# Ovis aries GSTM3 Glutathione S-transferase mu 3 [A0AC11B7L1]

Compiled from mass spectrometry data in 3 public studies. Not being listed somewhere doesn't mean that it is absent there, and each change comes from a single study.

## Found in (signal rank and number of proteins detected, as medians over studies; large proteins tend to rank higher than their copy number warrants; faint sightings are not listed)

  sperm: rank 140 of 580 (1 study)
  liver: rank 850 of 4800 (1 study)
  lymphatic muscle cells: rank 480 of 770 (1 study)